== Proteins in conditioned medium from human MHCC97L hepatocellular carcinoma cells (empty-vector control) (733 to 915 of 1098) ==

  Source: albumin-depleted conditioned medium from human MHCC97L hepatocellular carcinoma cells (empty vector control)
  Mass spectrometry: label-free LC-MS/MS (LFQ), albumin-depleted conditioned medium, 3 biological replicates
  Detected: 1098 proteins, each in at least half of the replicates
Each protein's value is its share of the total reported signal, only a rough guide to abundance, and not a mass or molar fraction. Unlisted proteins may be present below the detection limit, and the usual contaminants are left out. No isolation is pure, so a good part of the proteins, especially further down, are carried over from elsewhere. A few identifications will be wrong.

  NAPRT, Nicotinate phosphoribosyltransferase	63 ppm, known location: cytoplasm and cytosol
  ASNS, Asparagine synthetase [glutamine-hydrolyzing]	63 ppm
  DFFA, DNA fragmentation factor subunit alpha	63 ppm, known location: cytoplasm
  FKBP15, FK506-binding protein 15	63 ppm, known location: cytoplasm and cell projection
  SMS, Spermine synthase	62 ppm
  POR, NADPH--cytochrome P450 reductase	62 ppm, known location: endoplasmic reticulum
  SLC25A3, Solute carrier family 25 member 3	62 ppm, seen in 2 of 3, known location: mitochondrion
  GALNT7, N-acetylgalactosaminyltransferase 7	61 ppm, known location: Golgi
  CCT5, T-complex protein 1 subunit epsilon	61 ppm, known location: cytoplasm and cytoskeleton
  PITPNA, Phosphatidylinositol transfer protein alpha isoform	61 ppm, known location: cytoplasm and nucleus
  BID, BH3-interacting domain death agonist	61 ppm, seen in 2 of 3, known location: cytoplasm and mitochondrion
  PA2G4, Proliferation-associated protein 2G4	60 ppm, known location: cytoplasm and nucleus
  MUC5AC, Mucin-5AC	60 ppm, known location: secreted
  GMPS, GMP synthase [glutamine-hydrolyzing]	60 ppm, known location: cytoplasm and cytosol
  HNRNPUL1, Heterogeneous nuclear ribonucleoprotein U-like protein 1	60 ppm, known location: nucleus
  RPS3, Small ribosomal subunit protein uS3	60 ppm, known location: cytoplasm and nucleus
  CCT4, T-complex protein 1 subunit delta	60 ppm, known location: cytoplasm and melanosome
  AKAP13, A-kinase anchor protein 13	59 ppm, known location: cytoplasm and cytosol
  CAT, Catalase	59 ppm, known location: peroxisome
  BAG2, BAG family molecular chaperone regulator 2	59 ppm
  EIF3G, Eukaryotic translation initiation factor 3 subunit G	58 ppm, known location: cytoplasm and nucleus
  UFM1, Ubiquitin-fold modifier 1	58 ppm, seen in 2 of 3, known location: nucleus and cytoplasm
  DSC2, Desmocollin-2	58 ppm, known location: cell membrane and cell junction
  RUVBL1, RuvB-like 1	58 ppm, known location: nucleus and nucleoplasm
  ACAA2, 3-ketoacyl-CoA thiolase, mitochondrial	58 ppm, known location: mitochondrion
  FAM120A, Constitutive coactivator of PPAR-gamma-like protein 1	57 ppm, seen in 2 of 3, known location: cytoplasm and cell membrane
  NIT1, Deaminated glutathione amidase	57 ppm, known location: mitochondrion and cytoplasm
  IDE, Insulin-degrading enzyme	57 ppm, known location: cytoplasm and cytosol
  GATM, Glycine amidinotransferase, mitochondrial	57 ppm, seen in 2 of 3, known location: mitochondrion and cytoplasm
  UTP14A, U3 small nucleolar RNA-associated protein 14 homolog A	57 ppm, known location: nucleus and nucleolus
  MFGE8, Lactadherin	57 ppm, known location: membrane and secreted
  IGFBP2, Insulin-like growth factor-binding protein 2	56 ppm, known location: secreted
  SMYD5, Protein-lysine N-trimethyltransferase SMYD5	56 ppm, known location: cytoplasm
  GRIPAP1, GRIP1-associated protein 1	55 ppm, known location: early endosome membrane and recycling endosome membrane
  DBN1, Drebrin	55 ppm, known location: cytoplasm and cell projection
  EPHB3, Ephrin type-B receptor 3	55 ppm, known location: cell membrane and cell projection
  CLTA, Clathrin light chain A	55 ppm, seen in 2 of 3, known location: cytoplasmic vesicle membrane and membrane
  TTC38, Tetratricopeptide repeat protein 38	55 ppm
  PTPRJ, Receptor-type tyrosine-protein phosphatase eta	54 ppm, known location: cell membrane and cell projection
  LRG1, Leucine-rich alpha-2-glycoprotein	54 ppm, seen in 2 of 3, known location: secreted
  CTBS, Di-N-acetylchitobiase	54 ppm, known location: lysosome
  PITPNB, Phosphatidylinositol transfer protein beta isoform	54 ppm, known location: Golgi and endoplasmic reticulum
  BAX, Apoptosis regulator BAX	53 ppm, known location: mitochondrion and cytoplasm
  ERO1A, ERO1-like protein alpha	53 ppm, known location: endoplasmic reticulum and Golgi
  GYG1, Glycogenin-1	53 ppm, known location: cytoplasm and nucleus
  PITHD1, PITH domain-containing protein 1	53 ppm, known location: cytoplasm
  NAXE, NAD(P)H-hydrate epimerase	53 ppm, known location: mitochondrion and secreted
  TINAGL1, Tubulointerstitial nephritis antigen-like	53 ppm, known location: secreted
  PABPN1, Polyadenylate-binding protein 2	53 ppm, known location: nucleus and cytoplasm
  GFPT1, Glutamine--fructose-6-phosphate aminotransferase [isomerizing] 1	53 ppm
  ARSB, Arylsulfatase B	53 ppm, known location: lysosome and cell surface
  PTPRG, Receptor-type tyrosine-protein phosphatase gamma	53 ppm, known location: membrane
  RPL10, Large ribosomal subunit protein uL16	53 ppm, seen in 2 of 3, known location: cytoplasm
  TUFM, Elongation factor Tu, mitochondrial	53 ppm, known location: mitochondrion
  BCAS1, Breast carcinoma-amplified sequence 1	53 ppm, known location: cytoplasm
  ERP29, Endoplasmic reticulum resident protein 29	52 ppm, known location: endoplasmic reticulum and melanosome
  BAMBI, BMP and activin membrane-bound inhibitor homolog	52 ppm, seen in 2 of 3, known location: membrane
  RAB2A/RAB2B, Ras-related protein Rab-2A	52 ppm, known location: endoplasmic reticulum and melanosome
  RPL18, Large ribosomal subunit protein eL18	52 ppm, known location: cytoplasm and cytosol
  SLC2A1, Solute carrier family 2, facilitated glucose transporter member 1	52 ppm, known location: cell membrane and melanosome
  TPP2, Tripeptidyl-peptidase 2	52 ppm, known location: cytoplasm and nucleus
  IL6ST, Interleukin-6 receptor subunit beta	52 ppm, known location: cell membrane and secreted
  MLEC, Malectin	52 ppm, known location: endoplasmic reticulum
  RARRES1, Retinoic acid receptor responder protein 1	52 ppm, known location: membrane and secreted
  RPL7, Large ribosomal subunit protein uL30	52 ppm, known location: cytoplasm
  HDHD3, Haloacid dehalogenase-like hydrolase domain-containing protein 3	52 ppm
  ACO1, Cytoplasmic aconitate hydratase	52 ppm, known location: cytoplasm and cytosol
  CPD, Carboxypeptidase D	52 ppm, known location: cell membrane
  RPL17, Large ribosomal subunit protein uL22	51 ppm, seen in 2 of 3, known location: cytoplasm
  AARS1, Alanine--tRNA ligase, cytoplasmic	51 ppm, known location: cytoplasm and nucleus
  PCSK9, Proprotein convertase subtilisin/kexin type 9	51 ppm, seen in 2 of 3, known location: cytoplasm and secreted
  SCAMP3, Secretory carrier-associated membrane protein 3	51 ppm, known location: membrane
  CCDC146, Coiled-coil domain-containing protein 146	50 ppm, seen in 2 of 3, known location: cytoplasm and cytoskeleton
  HK1, Hexokinase-1	50 ppm, known location: mitochondrion and cytoplasm
  PCDH7, Protocadherin-7	49 ppm, known location: cell membrane
  IWS1, Protein IWS1 homolog	49 ppm, known location: nucleus
  UAP1, UDP-N-acetylhexosamine pyrophosphorylase	49 ppm, known location: cytoplasm and cytosol
  ARF3/ARF1/ARF5, ADP-ribosylation factor 3	49 ppm, seen in 2 of 3, known location: Golgi and cytoplasm
  CAP2, Adenylyl cyclase-associated protein 2	49 ppm, known location: cell membrane
  MEMO1, Protein MEMO1	49 ppm
  OGFR, Opioid growth factor receptor	49 ppm, known location: cytoplasm and nucleus
  KPNA4, Importin subunit alpha-3	48 ppm, seen in 2 of 3, known location: cytoplasm and nucleus
  RAP2B, Ras-related protein Rap-2b	48 ppm, known location: recycling endosome membrane
  TSG101, Tumor susceptibility gene 101 protein	48 ppm, seen in 2 of 3, known location: cytoplasm and early endosome membrane
  STX7, Syntaxin-7	48 ppm, known location: early endosome membrane
  GSN, Gelsolin	48 ppm, known location: cytoplasm and cytoskeleton
  ATXN10, Ataxin-10	48 ppm, seen in 2 of 3, known location: cytoplasm and perinuclear region
  HYPK, Huntingtin-interacting protein K	47 ppm, seen in 2 of 3, known location: nucleus and cytoplasm
  H1-5, Histone H1.5	47 ppm, known location: nucleus and chromosome
  CDC42EP4, Cdc42 effector protein 4	47 ppm, seen in 2 of 3, known location: endomembrane system and cytoplasm
  EIF2B2, Translation initiation factor eIF2B subunit beta	47 ppm, known location: cytoplasm and cytosol
  IFI35, Interferon-induced 35 kDa protein	47 ppm, known location: cytoplasm and nucleus
  PRRC2C, Protein PRRC2C	46 ppm, known location: cytoplasm and stress granule
  B4GAT1, Beta-1,4-glucuronyltransferase 1	46 ppm, known location: Golgi
  IGF2R, Cation-independent mannose-6-phosphate receptor	46 ppm, known location: Golgi and endosome membrane
  EIF4G1, Eukaryotic translation initiation factor 4 gamma 1	46 ppm, known location: cytoplasm and nucleus
  RSF1, Remodeling and spacing factor 1	46 ppm, known location: nucleus
  MYOF, Myoferlin	46 ppm, known location: cell membrane and nucleus
  ANXA11, Annexin A11	46 ppm, known location: cytoplasm and melanosome
  USP15, Ubiquitin carboxyl-terminal hydrolase 15	46 ppm, seen in 2 of 3, known location: cytoplasm and nucleus
  PGRMC1, Membrane-associated progesterone receptor component 1	46 ppm, known location: microsome membrane and smooth endoplasmic reticulum membrane
  RANBP1, Ran-specific GTPase-activating protein	45 ppm
  FAT1, Protocadherin Fat 1	45 ppm, known location: cell membrane and nucleus
  RUVBL2, RuvB-like 2	45 ppm, known location: nucleus and nucleoplasm
  ALDH3A2, Aldehyde dehydrogenase family 3 member A2	44 ppm, known location: microsome membrane and endoplasmic reticulum
  AP2B1, AP-2 complex subunit beta	44 ppm, known location: cell membrane and membrane
  PLS1, Plastin-1	44 ppm, known location: cytoplasm and cell projection
  SCRN3, Secernin-3	43 ppm
  MAGED2, Melanoma-associated antigen D2	43 ppm
  RAP1GDS1, Rap1 GTPase-GDP dissociation stimulator 1	43 ppm, known location: cytoplasm and cytosol
  PMM2, Phosphomannomutase 2	43 ppm, seen in 2 of 3, known location: cytoplasm
  NPEPL1, Probable aminopeptidase NPEPL1	43 ppm
  MAP2, Microtubule-associated protein 2	42 ppm, seen in 2 of 3, known location: cytoplasm and cytoskeleton
  SERPINB9, Serpin B9	42 ppm, known location: cytoplasm
  PREPL, Prolyl endopeptidase-like	42 ppm, known location: cytoplasm and cytosol
  EIF4A2, Eukaryotic initiation factor 4A-II	42 ppm, seen in 2 of 3
  CBX1, Chromobox protein homolog 1	42 ppm, known location: nucleus
  CCT7, T-complex protein 1 subunit eta	42 ppm, known location: cytoplasm
  PFDN5, Prefoldin subunit 5	42 ppm, seen in 2 of 3, known location: nucleus and cytoplasm
  RPS6, Small ribosomal subunit protein eS6	42 ppm, known location: cytoplasm and nucleus
  CLMN, Calmin	42 ppm, seen in 2 of 3, known location: membrane
  NUDT14, Uridine diphosphate glucose pyrophosphatase NUDT14	42 ppm, known location: cytoplasm
  JUP, Junction plakoglobin	41 ppm, known location: cell junction and adherens junction
  RPS9, Small ribosomal subunit protein uS4	41 ppm, known location: cytoplasm and nucleus
  RETREG2, Reticulophagy regulator 2	41 ppm, known location: endoplasmic reticulum
  ERBIN, Erbin	41 ppm, known location: cell junction and hemidesmosome
  PLOD3, Multifunctional procollagen lysine hydroxylase and glycosyltransferase LH3	40 ppm, known location: rough endoplasmic reticulum and endoplasmic reticulum
  UBE2H, Ubiquitin-conjugating enzyme E2 H	40 ppm
  GFUS, GDP-L-fucose synthase	40 ppm
  DCTPP1, dCTP pyrophosphatase 1	40 ppm, known location: mitochondrion and nucleus
  SHPK, Sedoheptulokinase	40 ppm, known location: cytoplasm
  CTH, Cystathionine gamma-lyase	40 ppm, known location: cytoplasm
  PLOD1, Procollagen-lysine,2-oxoglutarate 5-dioxygenase 1	40 ppm, seen in 2 of 3, known location: rough endoplasmic reticulum membrane
  MGST1, Microsomal glutathione S-transferase 1	40 ppm, known location: endoplasmic reticulum and mitochondrion
  CTNNB1, Catenin beta-1	39 ppm, known location: cytoplasm and nucleus
  FKBP4, Peptidyl-prolyl cis-trans isomerase FKBP4	39 ppm, known location: cytoplasm and cytosol
  LYPLAL1, Lysophospholipase-like protein 1	39 ppm, known location: cytoplasm and cytosol
  PPM1B, Protein phosphatase 1B	39 ppm, known location: cytoplasm and cytosol
  ECHS1, Enoyl-CoA hydratase, mitochondrial	39 ppm, known location: mitochondrion
  DCUN1D1, DCN1-like protein 1	39 ppm, known location: nucleus and cytoplasm
  TYRO3, Tyrosine-protein kinase receptor TYRO3	38 ppm, seen in 2 of 3, known location: cell membrane
  RPS3A, Small ribosomal subunit protein eS1	38 ppm, known location: cytoplasm and nucleus
  NENF, Neudesin	38 ppm, known location: secreted and extracellular space
  COPZ1, Coatomer subunit zeta-1	38 ppm, seen in 2 of 3, known location: cytoplasm and Golgi
  KYAT1, Kynurenine--oxoglutarate transaminase 1	38 ppm, known location: cytoplasm and cytosol
  VAMP3, Vesicle-associated membrane protein 3	38 ppm, seen in 2 of 3, known location: early endosome membrane and recycling endosome membrane
  RPS11, Small ribosomal subunit protein uS17	38 ppm, seen in 2 of 3, known location: cytoplasm and nucleus
  ASF1A, Histone chaperone ASF1A	38 ppm, seen in 2 of 3, known location: nucleus and chromosome
  PTPA, Serine/threonine-protein phosphatase 2A activator	38 ppm, known location: cytoplasm and nucleus
  UCHL5, Ubiquitin carboxyl-terminal hydrolase isozyme L5	37 ppm, known location: cytoplasm and nucleus
  PPP1R2/PPP1R2B, Protein phosphatase inhibitor 2	37 ppm
  LMNB2, Lamin-B2	37 ppm, seen in 2 of 3, known location: nucleus
  SRM, Spermidine synthase	36 ppm
  MAVS, Mitochondrial antiviral-signaling protein	36 ppm, known location: mitochondrion and peroxisome
  RPL27A, Large ribosomal subunit protein uL15	36 ppm, known location: cytoplasm
  COPB2, Coatomer subunit beta'	36 ppm, known location: cytoplasm and cytosol
  SEPTIN2, Septin-2	36 ppm, known location: cytoplasm and cytoskeleton
  HSPA4L, Heat shock 70 kDa protein 4L	36 ppm, known location: cytoplasm and nucleus
  DNAJA1, DnaJ homolog subfamily A member 1	35 ppm, known location: membrane and cytoplasm
  CAVIN1, Caveolae-associated protein 1	35 ppm, known location: membrane and caveola
  RAD23A, UV excision repair protein RAD23 homolog A	35 ppm, seen in 2 of 3, known location: nucleus
  PPM1F, Protein phosphatase 1F	35 ppm
  HNRNPA2B1, Heterogeneous nuclear ribonucleoproteins A2/B1	35 ppm, known location: nucleus and nucleoplasm
  ANKFY1, Rabankyrin-5	35 ppm, known location: cytoplasm and endosome membrane
  S100A2, Protein S100-A2	35 ppm, seen in 2 of 3
  TRAPPC3, Trafficking protein particle complex subunit 3	35 ppm, known location: Golgi and endoplasmic reticulum
  NELL1, Protein kinase C-binding protein NELL1	34 ppm, known location: cytoplasm and nucleus
  ALDH9A1, 4-trimethylaminobutyraldehyde dehydrogenase	34 ppm, known location: cytoplasm and cytosol
  GPRC5C, G-protein coupled receptor family C group 5 member C	34 ppm, known location: cell membrane and cytoplasmic vesicle membrane
  XRCC5, X-ray repair cross-complementing protein 5	34 ppm, seen in 2 of 3, known location: nucleus and nucleolus
  GNG12, Guanine nucleotide-binding protein G(I)/G(S)/G(O) subunit gamma-12	34 ppm, seen in 2 of 3, known location: cell membrane
  TBC1D23, TBC1 domain family member 23	33 ppm, seen in 2 of 3, known location: Golgi and cytoplasmic vesicle
  ACY1, Aminoacylase-1	33 ppm, seen in 2 of 3, known location: cytoplasm
  EIF3J, Eukaryotic translation initiation factor 3 subunit J	33 ppm, known location: cytoplasm
  SEZ6L2, Seizure 6-like protein 2	33 ppm, known location: cell membrane and endoplasmic reticulum
  MRPL12, Large ribosomal subunit protein bL12m	33 ppm, known location: mitochondrion
  CPLX2, Complexin-2	33 ppm, known location: cytoplasm and cytosol
  CDH1, Cadherin-1	33 ppm, known location: cell junction and adherens junction
  SMAP, Small acidic protein	32 ppm, seen in 2 of 3
  FLRT2, Leucine-rich repeat transmembrane protein FLRT2	32 ppm, known location: cell membrane and endoplasmic reticulum
  SERPINE1, Plasminogen activator inhibitor 1	32 ppm, known location: secreted
  RWDD1, RWD domain-containing protein 1	32 ppm
  PAFAH1B3, Platelet-activating factor acetylhydrolase IB subunit alpha1	32 ppm, known location: cytoplasm